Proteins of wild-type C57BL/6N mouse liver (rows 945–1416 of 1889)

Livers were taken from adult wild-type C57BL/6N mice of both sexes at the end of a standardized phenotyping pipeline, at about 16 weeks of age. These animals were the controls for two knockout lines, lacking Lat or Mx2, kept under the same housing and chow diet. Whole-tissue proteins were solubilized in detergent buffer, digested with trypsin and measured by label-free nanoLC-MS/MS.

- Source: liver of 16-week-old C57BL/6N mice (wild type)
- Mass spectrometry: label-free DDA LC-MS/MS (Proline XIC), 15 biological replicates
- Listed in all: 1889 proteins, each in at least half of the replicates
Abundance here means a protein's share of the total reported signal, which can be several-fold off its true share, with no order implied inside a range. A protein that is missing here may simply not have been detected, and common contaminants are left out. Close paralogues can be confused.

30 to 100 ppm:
Gene,Protein name
Abcb11,Bile salt export pump
Abcf1,ATP-binding cassette sub-family F member 1
Abhd11,sn-1-specific diacylglycerol lipase ABHD11
Acaca,Acetyl-CoA carboxylase 1
Acad10,Acyl-CoA dehydrogenase family member 10
Acbd5,Acyl-CoA-binding domain-containing protein 5
Acot12,Acetyl-coenzyme A thioesterase
Acot4,Peroxisomal succinyl-coenzyme A thioesterase
Acp6,Lysophosphatidic acid phosphatase type 6
Acss3,"Acyl-CoA synthetase short-chain family member 3, mitochondrial"
Actb,"Actin, cytoplasmic 1"
Actbl2,Beta-actin-like protein 2
Adhfe1,"Hydroxyacid-oxoacid transhydrogenase, mitochondrial"
Adi1,Acireductone dioxygenase
Adsl,Adenylosuccinate lyase
Afmid,Kynurenine formamidase
Agpat2,1-acyl-sn-glycerol-3-phosphate acyltransferase beta
Akr1e2,"1,5-anhydro-D-fructose reductase"
Anp32a,Acidic leucine-rich nuclear phosphoprotein 32 family member A
Anxa7,Annexin A7
Ap1g1,AP-1 complex subunit gamma-1
Apeh,Acylamino-acid-releasing enzyme
Apex1,DNA repair nuclease/redox regulator APEX1
Apmap,Adipocyte plasma membrane-associated protein
Apoa4,Apolipoprotein A-IV
Apool,MICOS complex subunit Mic27
Aprt,Adenine phosphoribosyltransferase
Arf4,ADP-ribosylation factor 4
Arf5,ADP-ribosylation factor 5
Arf6,ADP-ribosylation factor 6
Arl1,ADP-ribosylation factor-like protein 1
Arpc5,Actin-related protein 2/3 complex subunit 5
Asah1,Acid ceramidase
Aspg,60 kDa lysophospholipase
Atad1,Outer mitochondrial transmembrane helix translocase
Atp6v0d1,V-type proton ATPase subunit d 1
Atp6v1b2,"V-type proton ATPase subunit B, brain isoform"
Blmh,Bleomycin hydrolase
Blvra,Biliverdin reductase A
Bpgm,Bisphosphoglycerate mutase
Bzw1,eIF5-mimic protein 2
Cacybp,Calcyclin-binding protein
Calm1,Calmodulin-1
Calu,Calumenin
Capn2,Calpain-2 catalytic subunit
Caprin1,Caprin-1
Ccdc47,PAT complex subunit CCDC47
Ccs,Copper chaperone for superoxide dismutase
Cenpv,Centromere protein V
Cers2,Ceramide synthase 2
Chordc1,Cysteine and histidine-rich domain-containing protein 1
Clic4,Chloride intracellular channel protein 4
Clpp,"ATP-dependent Clp protease proteolytic subunit, mitochondrial"
Clpx,"ATP-dependent clpX-like chaperone, mitochondrial"
Cmas,N-acylneuraminate cytidylyltransferase
Cope,Coatomer subunit epsilon
Cops2,COP9 signalosome complex subunit 2
Cops5,COP9 signalosome complex subunit 5
Copz1,Coatomer subunit zeta-1
Coq6,"Ubiquinone biosynthesis monooxygenase COQ6, mitochondrial"
Coq9,"Ubiquinone biosynthesis protein COQ9, mitochondrial"
Cotl1,Coactosin-like protein
Cpne3,Copine-3
Cpq,Carboxypeptidase Q
Creg1,Protein CREG1
Crmp1,Dihydropyrimidinase-related protein 1
Cryzl2,Quinone oxidoreductase-like protein 2
Csnk2a1,Casein kinase II subunit alpha
Ctnna1,Catenin alpha-1
Ctnnb1,Catenin beta-1
Ctnnd1,Catenin delta-1
Ctsc,Dipeptidyl peptidase 1
Ctsf,Cathepsin F
Cttn,Src substrate cortactin
Cyp2a5,Cytochrome P450 2A5
Cyp2b10,Cytochrome P450 2B10
Cyp4a10,Cytochrome P450 4A10
Cyp4v2,Cytochrome P450 4V2
Ddb1,DNA damage-binding protein 1
Ddx3x,ATP-dependent RNA helicase DDX3X
Ddx6,Probable ATP-dependent RNA helicase DDX6
Dera,Deoxyribose-phosphate aldolase
Dglucy,"D-glutamate cyclase, mitochondrial"
Dhrs7,Dehydrogenase/reductase SDR family member 7
Dnaja2,DnaJ homolog subfamily A member 2
Dnajb11,DnaJ homolog subfamily B member 11
Dnajc11,DnaJ homolog subfamily C member 11
Dnajc3,DnaJ homolog subfamily C member 3
Dnm1l,Dynamin-1-like protein
Dpysl2,Dihydropyrimidinase-related protein 2
Dusp3,Dual specificity protein phosphatase 3
Dync1h1,Cytoplasmic dynein 1 heavy chain 1
Eefsec,Selenocysteine-specific elongation factor
Efhd2,EF-hand domain-containing protein D2
Eif2a,Eukaryotic translation initiation factor 2A
Eif2s2,Eukaryotic translation initiation factor 2 subunit 2
Eif2s3x,"Eukaryotic translation initiation factor 2 subunit 3, X-linked"
Eif3g,Eukaryotic translation initiation factor 3 subunit G
Eif3h,Eukaryotic translation initiation factor 3 subunit H
Eif3m,Eukaryotic translation initiation factor 3 subunit M
Eif4a3,Eukaryotic initiation factor 4A-III
Eif4e,Eukaryotic translation initiation factor 4E
Eif5,Eukaryotic translation initiation factor 5
Eif6,Eukaryotic translation initiation factor 6
Elob,Elongin-B
Endog,"Endonuclease G, mitochondrial"
Erap1,Endoplasmic reticulum aminopeptidase 1
Etnppl,Ethanolamine-phosphate phospho-lyase
Fabp4,"Fatty acid-binding protein, adipocyte"
Fahd1,"Oxaloacetate tautomerase FAHD1, mitochondrial"
Fahd2a,"Oxaloacetate tautomerase Fahd2a, mitochondrial"
Fam162a,Protein FAM162A
Fbl,rRNA 2'-O-methyltransferase fibrillarin
Fermt2,Fermitin family homolog 2
Fis1,Mitochondrial fission 1 protein
Fkbp2,Peptidyl-prolyl cis-trans isomerase FKBP2
Fkbp3,Peptidyl-prolyl cis-trans isomerase FKBP3
Fkbp8,Peptidyl-prolyl cis-trans isomerase FKBP8
G3bp1,Ras GTPase-activating protein-binding protein 1
G6pc1,Glucose-6-phosphatase catalytic subunit 1
Gaa,Lysosomal alpha-glucosidase
Gabarapl1,Gamma-aminobutyric acid receptor-associated protein-like 1
Gale,UDP-glucose 4-epimerase
Gda,Guanine deaminase
Gfm1,"Elongation factor G, mitochondrial"
Glrx,Glutaredoxin-1
Gmppb,Mannose-1-phosphate guanylyltransferase catalytic subunit beta
Gnb2,Guanine nucleotide-binding protein G(I)/G(S)/G(T) subunit beta-2
Gpam,"Glycerol-3-phosphate acyltransferase 1, mitochondrial"
Gpd1l,Glycerol-3-phosphate dehydrogenase 1-like protein
Gphn,Gephyrin
Gpx4,Phospholipid hydroperoxide glutathione peroxidase GPX4
Gspt1,Eukaryotic peptide chain release factor GTP-binding subunit ERF3A
Gstm7,Glutathione S-transferase Mu 7
H2-D1,"H-2 class I histocompatibility antigen, D-B alpha chain"
H2-K1,"H-2 class I histocompatibility antigen, K-B alpha chain"
H2-Q10,"H-2 class I histocompatibility antigen, Q10 alpha chain"
H3c2,Histone H3.2
Hacd3,Very-long-chain (3R)-3-hydroxyacyl-CoA dehydratase 3
Hdgf,Hepatoma-derived growth factor
Hdhd2,Haloacid dehalogenase-like hydrolase domain-containing protein 2
Hnmt,Histamine N-methyltransferase
Hnrnpa1,Heterogeneous nuclear ribonucleoprotein A1
Hnrnpf,Heterogeneous nuclear ribonucleoprotein F
Htatip2,Protein HTATIP2
Hyou1,Hypoxia up-regulated protein 1
Iars2,"Isoleucine--tRNA ligase, mitochondrial"
Ide,Insulin-degrading enzyme
Idh3g,"Isocitrate dehydrogenase [NAD] subunit gamma 1, mitochondrial"
Ighg1,Ig gamma-1 chain C region secreted form
Ighg2b,Immunoglobulin heavy constant gamma 2B
Ilf2,Interleukin enhancer-binding factor 2
Impa1,Inositol monophosphatase 1
Irgm1,Immunity-related GTPase family M protein 1
Iyd,Iodotyrosine deiodinase 1
L2hgdh,"L-2-hydroxyglutarate dehydrogenase, mitochondrial"
Lasp1,LIM and SH3 domain protein 1
Lgals1,Galectin-1
Lgmn,Legumain
Lmnb1,Lamin-B1
Lonp2,"Lon protease homolog 2, peroxisomal"
Macrod1,ADP-ribose glycohydrolase MACROD1
Mal2,Protein MAL2
Manf,Mesencephalic astrocyte-derived neurotrophic factor
Mat2a,S-adenosylmethionine synthase isoform type-2
Memo1,Protein MEMO1
Mpdu1,Mannose-P-dolichol utilization defect 1 protein
Mri1,Methylthioribose-1-phosphate isomerase
Mrpl46,Large ribosomal subunit protein mL46
Msn,Moesin
Mtap,S-methyl-5'-thioadenosine phosphorylase
Mtnd5,NADH-ubiquinone oxidoreductase chain 5
Mtpn,Myotrophin
Mug1,Murinoglobulin-1
Mup17,Major urinary protein 17
Napa,Alpha-soluble NSF attachment protein
Ncln,BOS complex subunit NCLN
Ndufa11,NADH dehydrogenase [ubiquinone] 1 alpha subcomplex subunit 11
Ndufa2,NADH dehydrogenase [ubiquinone] 1 alpha subcomplex subunit 2
Ndufab1,"Acyl carrier protein, mitochondrial"
Ndufb1,NADH dehydrogenase [ubiquinone] 1 beta subcomplex subunit 1
Ndufb11,"NADH dehydrogenase [ubiquinone] 1 beta subcomplex subunit 11, mitochondrial"
Ndufb3,NADH dehydrogenase [ubiquinone] 1 beta subcomplex subunit 3
Ndufb6,NADH dehydrogenase [ubiquinone] 1 beta subcomplex subunit 6
Ndufb7,NADH dehydrogenase [ubiquinone] 1 beta subcomplex subunit 7
Ndufb8,"NADH dehydrogenase [ubiquinone] 1 beta subcomplex subunit 8, mitochondrial"
Ndufb9,NADH dehydrogenase [ubiquinone] 1 beta subcomplex subunit 9
Ndufs8,"NADH dehydrogenase [ubiquinone] iron-sulfur protein 8, mitochondrial"
Nfs1,Cysteine desulfurase
Nono,Non-POU domain-containing octamer-binding protein
Nop56,Nucleolar protein 56
Npepl1,Probable aminopeptidase NPEPL1
Nudc,Nuclear migration protein nudC
Nudt12,NAD-capped RNA hydrolase NUDT12
Ola1,Obg-like ATPase 1
Opa1,"Dynamin-like GTPase OPA1, mitochondrial"
Osbpl1a,Oxysterol-binding protein-related protein 1
Otub1,Ubiquitin thioesterase OTUB1
Otulin,Ubiquitin thioesterase otulin
Oxsm,"3-oxoacyl-[acyl-carrier-protein] synthase, mitochondrial"
P01864,Ig gamma-2A chain C region secreted form
P06330,Ig heavy chain V region AC38 205.12
Pafah2,"Platelet-activating factor acetylhydrolase 2, cytoplasmic"
Pcbp2,Poly(rC)-binding protein 2
Pctp,Phosphatidylcholine transfer protein
Pcyox1,Prenylcysteine oxidase 1
Pdcd6,Programmed cell death protein 6
Pdlim5,PDZ and LIM domain protein 5
Pepd,Xaa-Pro dipeptidase
Pex11a,Peroxisomal membrane protein 11A
Pfkfb1,"6-phosphofructo-2-kinase/fructose-2,6-bisphosphatase 1"
Picalm,Phosphatidylinositol-binding clathrin assembly protein
Plec,Plectin
Plg,Plasminogen
Pmpca,Mitochondrial-processing peptidase subunit alpha
Pmpcb,Mitochondrial-processing peptidase subunit beta
Poldip2,Polymerase delta-interacting protein 2
Pon2,Serum paraoxonase/arylesterase 2
Ppcs,Phosphopantothenate--cysteine ligase
Ppt1,Palmitoyl-protein thioesterase 1
Preb,Guanine nucleotide-exchange factor SEC12
Prkag1,5'-AMP-activated protein kinase subunit gamma-1
Prpf19,Pre-mRNA-processing factor 19
Prps1,Ribose-phosphate pyrophosphokinase 1
Prpsap1,Phosphoribosyl pyrophosphate synthase-associated protein 1
Prrc1,Protein PRRC1
Prxl2a,Peroxiredoxin-like 2A
Psmb7,Proteasome subunit beta type-7
Psmd14,26S proteasome non-ATPase regulatory subunit 14
Psmd4,26S proteasome non-ATPase regulatory subunit 4
Ptms,Parathymosin
Pxmp4,Peroxisomal membrane protein 4
Pycr3,Pyrroline-5-carboxylate reductase 3
Qars1,Glutamine--tRNA ligase
Rab1b,Ras-related protein Rab-1B
Rab5c,Ras-related protein Rab-5C
Rab6a,Ras-related protein Rab-6A
Rbp1,Retinol-binding protein 1
Rmdn1,Regulator of microtubule dynamics protein 1
Rmdn2,Regulator of microtubule dynamics protein 2
Rnpep,Aminopeptidase B
Rpl37a,Large ribosomal subunit protein eL43
Rps27,Small ribosomal subunit protein eS27
Rps27l,Small ribosomal subunit protein eS27-like
Rsu1,Ras suppressor protein 1
Rtn3,Reticulon-3
Rtn4,Reticulon-4
Scpep1,Retinoid-inducible serine carboxypeptidase
Scrn3,Secernin-3
Sec11a,Signal peptidase complex catalytic subunit SEC11A
Sec13,Protein SEC13 homolog
Sec22b,Vesicle-trafficking protein SEC22b
Sec63,Translocation protein SEC63 homolog
Selenoo,"Protein adenylyltransferase SelO, mitochondrial"
Septin2,Septin-2
Septin7,Septin-7
Septin9,Septin-9
Serbp1,SERPINE1 mRNA-binding protein 1
Serpinb6,Serpin B6
Set,Protein SET
Sfpq,"Splicing factor, proline- and glutamine-rich"
Sfxn2,Sideroflexin-2
Sgpl1,Sphingosine-1-phosphate lyase 1
Sh3bgrl,Adapter Sh3bgrl
Sigmar1,Sigma non-opioid intracellular receptor 1
Skp1,S-phase kinase-associated protein 1
Slc10a1,Hepatic sodium/bile acid cotransporter
Slc22a27,Solute carrier family 22 member 27
Slc25a12,"Electrogenic aspartate/glutamate antiporter SLC25A12, mitochondrial"
Slc25a42,Mitochondrial coenzyme A transporter SLC25A42
Slc26a1,Sulfate anion transporter 1
Slc4a1,Band 3 anion transport protein
Snrpb,Small nuclear ribonucleoprotein-associated protein B
Snrpd1,Small nuclear ribonucleoprotein Sm D1
Snrpd2,Small nuclear ribonucleoprotein Sm D2
Snrpd3,Small nuclear ribonucleoprotein Sm D3
Snu13,NHP2-like protein 1
Snx2,Sorting nexin-2
Snx3,Sorting nexin-3
Snx5,Sorting nexin-5
Spcs3,Signal peptidase complex subunit 3
Spryd4,SPRY domain-containing protein 4
Sptan1,"Spectrin alpha chain, non-erythrocytic 1"
Srm,Spermidine synthase
Srp54,Signal recognition particle subunit SRP54
Srp68,Signal recognition particle subunit SRP68
Srprb,Signal recognition particle receptor subunit beta
Srsf2,Serine/arginine-rich splicing factor 2
Ssb,Lupus La protein homolog
Stbd1,Starch-binding domain-containing protein 1
Steap4,Metalloreductase STEAP4
Stoml2,"Stomatin-like protein 2, mitochondrial"
Strap,Serine-threonine kinase receptor-associated protein
Surf4,Surfeit locus protein 4
Sypl1,Synaptophysin-like protein 1
Tardbp,TAR DNA-binding protein 43
Tfam,"Transcription factor A, mitochondrial"
Timm13,Mitochondrial import inner membrane translocase subunit Tim13
Timm44,Mitochondrial import inner membrane translocase subunit TIM44
Timm50,Mitochondrial import inner membrane translocase subunit TIM50
Tln1,Talin-1
Tm7sf2,Delta(14)-sterol reductase TM7SF2
Tmed2,Transmembrane emp24 domain-containing protein 2
Tmed4,Transmembrane emp24 domain-containing protein 4
Tmem205,Transmembrane protein 205
Tmem256,Transmembrane protein 256
Tmem33,Transmembrane protein 33
Tomm70,Mitochondrial import receptor subunit TOM70
Tpm3,Tropomyosin alpha-3 chain
Tpp2,Tripeptidyl-peptidase 2
Ttc36,Tetratricopeptide repeat protein 36
Tubb5,Tubulin beta-5 chain
Txn2,"Thioredoxin, mitochondrial"
Txndc12,Thioredoxin domain-containing protein 12
Txndc17,Thioredoxin domain-containing protein 17
Txnrd2,"Thioredoxin reductase 2, mitochondrial"
U2af2,Splicing factor U2AF 65 kDa subunit
Ube2k,Ubiquitin-conjugating enzyme E2 K
Ube2l3,Ubiquitin-conjugating enzyme E2 L3
Ugt1a2,UDP-glucuronosyltransferase 1-2
Umps,Uridine 5'-monophosphate synthase
Urad,2-oxo-4-hydroxy-4-carboxy-5-ureidoimidazoline decarboxylase
Urod,Uroporphyrinogen decarboxylase
Uso1,General vesicular transport factor p115
Usp14,Ubiquitin carboxyl-terminal hydrolase 14
Usp5,Ubiquitin carboxyl-terminal hydrolase 5
Vapa,Vesicle-associated membrane protein-associated protein A
Vapb,Vesicle-associated membrane protein-associated protein B
Vkorc1,Vitamin K epoxide reductase complex subunit 1
Vwa5a,von Willebrand factor A domain-containing protein 5A
Xdh,Xanthine dehydrogenase/oxidase
Ybx1,Y-box-binding protein 1
Ywhah,14-3-3 protein eta

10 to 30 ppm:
Symbol,Name
Acot1,Acyl-coenzyme A thioesterase 1
Acot3,Acyl-coenzyme A thioesterase 3
Acot7,Cytosolic acyl coenzyme A thioester hydrolase
Actn1,Alpha-actinin-1
Adh4,All-trans-retinol dehydrogenase [NAD(+)] ADH4
Afg3l2,Mitochondrial inner membrane m-AAA protease component AFG3L2
Aimp2,Aminoacyl tRNA synthase complex-interacting multifunctional protein 2
Akr1c18,Aldo-keto reductase family 1 member C18
Ap1m1,AP-1 complex subunit mu-1
Ap2a1,AP-2 complex subunit alpha-1
Apoh,Beta-2-glycoprotein 1
Apoo,MICOS complex subunit Mic26
Arfgap2,ADP-ribosylation factor GTPase-activating protein 2
Atl2,Atlastin-2
Azgp1,Zinc-alpha-2-glycoprotein
B2m,Beta-2-microglobulin
Capza1,F-actin-capping protein subunit alpha-1
Carhsp1,Calcium-regulated heat stable protein 1
Cars1,"Cysteine--tRNA ligase, cytoplasmic"
Cd1d1,Antigen-presenting glycoprotein CD1d1
Cdc37,Hsp90 co-chaperone Cdc37
Cdipt,CDP-diacylglycerol--inositol 3-phosphatidyltransferase
Clint1,Clathrin interactor 1
Cluh,Clustered mitochondria protein homolog
Cmah,Cytidine monophosphate-N-acetylneuraminic acid hydroxylase
Cops4,COP9 signalosome complex subunit 4
Cpped1,Serine/threonine-protein phosphatase CPPED1
Ctsh,Pro-cathepsin H
Cyp17a1,"Steroid 17-alpha-hydroxylase/17,20 lyase"
Cyp2d11,Cytochrome P450 2D11
Dcps,m7GpppX diphosphatase
Dhx15,ATP-dependent RNA helicase DHX15
Dnaja3,"DnaJ homolog subfamily A member 3, mitochondrial"
Dync1li1,Cytoplasmic dynein 1 light intermediate chain 1
Eif3a,Eukaryotic translation initiation factor 3 subunit A
Eif3b,Eukaryotic translation initiation factor 3 subunit B
Eif3j1,Eukaryotic translation initiation factor 3 subunit J-A
Eif3k,Eukaryotic translation initiation factor 3 subunit K
Eif4g2,Eukaryotic translation initiation factor 4 gamma 2
Elavl1,ELAV-like protein 1
Elovl2,Very long chain fatty acid elongase 2
Emc3,ER membrane protein complex subunit 3
Epb41,Protein 4.1
Eppk1,Epiplakin
Erg28,Ergosterol biosynthetic protein 28 homolog
Fus,RNA-binding protein FUS
Gars1,Glycine--tRNA ligase
Gba1,Lysosomal acid glucosylceramidase
Gch1,GTP cyclohydrolase 1
Gcn1,Stalled ribosome sensor GCN1
Gcsh,"Glycine cleavage system H protein, mitochondrial"
Get3,ATPase GET3
Gfus,GDP-L-fucose synthase
Ggact,Gamma-glutamylaminecyclotransferase
Glrx5,"Glutaredoxin-related protein 5, mitochondrial"
Gmppa,Mannose-1-phosphate guanylyltransferase regulatory subunit alpha
Gmps,GMP synthase [glutamine-hydrolyzing]
Gnas,Guanine nucleotide-binding protein G(s) subunit alpha isoforms short
Gps1,COP9 signalosome complex subunit 1
Gsn,Gelsolin
Gusb,Beta-glucuronidase
Hdhd5,Haloacid dehalogenase-like hydrolase domain-containing 5
Hm13,Signal peptide peptidase
Hmox2,Heme oxygenase 2
Hrg,Histidine-rich glycoprotein
Hsd17b7,3-keto-steroid reductase/17-beta-hydroxysteroid dehydrogenase 7
Hsd3b7,3 beta-hydroxysteroid dehydrogenase type 7
Hsph1,Heat shock protein 105 kDa
Iars1,"Isoleucine--tRNA ligase, cytoplasmic"
Igkc,Immunoglobulin kappa constant
Jup,Junction plakoglobin
Kpna3,Importin subunit alpha-4
Lhpp,Phospholysine phosphohistidine inorganic pyrophosphate phosphatase
Lmnb2,Lamin-B2
Lpgat1,Acyl-CoA:lysophosphatidylglycerol acyltransferase 1
Man2b1,Lysosomal alpha-mannosidase
Map2k1,Dual specificity mitogen-activated protein kinase kinase 1
Map2k2,Dual specificity mitogen-activated protein kinase kinase 2
Map2k3,Dual specificity mitogen-activated protein kinase kinase 3
Mat2b,Methionine adenosyltransferase 2 subunit beta
Matr3,Matrin-3
Mavs,Mitochondrial antiviral-signaling protein
Mbl2,Mannose-binding protein C
Mcfd2,Multiple coagulation factor deficiency protein 2 homolog
Myo1b,Unconventional myosin-Ib
Nags,"N-acetylglutamate synthase, mitochondrial"
Nat2,Arylamine N-acetyltransferase 2
Nme3,Nucleoside diphosphate kinase 3
Nop58,Nucleolar protein 58
Npc2,NPC intracellular cholesterol transporter 2
Nsf,Vesicle-fusing ATPase
Nudt19,Acyl-coenzyme A diphosphatase NUDT19
Ociad1,OCIA domain-containing protein 1
P01878,Ig alpha chain C region
Parva,Alpha-parvin
Pdcd4,Programmed cell death protein 4
Pdhx,"Pyruvate dehydrogenase protein X component, mitochondrial"
Pex11g,Peroxisomal membrane protein 11C
Phyhd1,Phytanoyl-CoA dioxygenase domain-containing protein 1
Pir,Pirin
Pitpnb,Phosphatidylinositol transfer protein beta isoform
Plin2,Perilipin-2
Ppif,"Peptidyl-prolyl cis-trans isomerase F, mitochondrial"
Ppp2cb,Serine/threonine-protein phosphatase 2A catalytic subunit beta isoform
Prelp,Prolargin
Prkar2a,cAMP-dependent protein kinase type II-alpha regulatory subunit
Psmb8,Proteasome subunit beta type-8
Ptrh2,"Peptidyl-tRNA hydrolase 2, mitochondrial"
Rab9a,Ras-related protein Rab-9A
Rbmxl1,"RNA binding motif protein, X-linked-like-1"
Rbp4,Retinol-binding protein 4
RTRAF,"RNA transcription, translation and transport factor protein"
Ruvbl1,RuvB-like 1
Scfd1,Sec1 family domain-containing protein 1
Sephs1,"Selenide, water dikinase 1"
Serpinf2,Alpha-2-antiplasmin
Sirt5,"NAD-dependent protein deacylase sirtuin-5, mitochondrial"
Slc16a1,Monocarboxylate transporter 1
Slc25a21,Mitochondrial 2-oxodicarboxylate carrier
Slc25a45,Solute carrier family 25 member 45
Slc29a1,Equilibrative nucleoside transporter 1
Slc2a2,"Solute carrier family 2, facilitated glucose transporter member 2"
Snrpe,Small nuclear ribonucleoprotein E
Srd5a1,3-oxo-5-alpha-steroid 4-dehydrogenase 1
Stat3,Signal transducer and activator of transcription 3
Stt3b,Dolichyl-diphosphooligosaccharide--protein glycosyltransferase subunit STT3B
Synj2bp,Synaptojanin-2-binding protein
Tmem11,"Transmembrane protein 11, mitochondrial"
Tmem214,Transmembrane protein 214
Tmem30a,Cell cycle control protein 50A
Tomm40,Mitochondrial import receptor subunit TOM40 homolog
Trim28,Transcription intermediary factor 1-beta
Tymp,Thymidine phosphorylase
Uchl3,Ubiquitin carboxyl-terminal hydrolase isozyme L3
Uchl5,Ubiquitin carboxyl-terminal hydrolase isozyme L5
Ufl1,E3 UFM1-protein ligase 1
Usp10,Ubiquitin carboxyl-terminal hydrolase 10
Wars1,"Tryptophan--tRNA ligase, cytoplasmic"
Xpo1,Exportin-1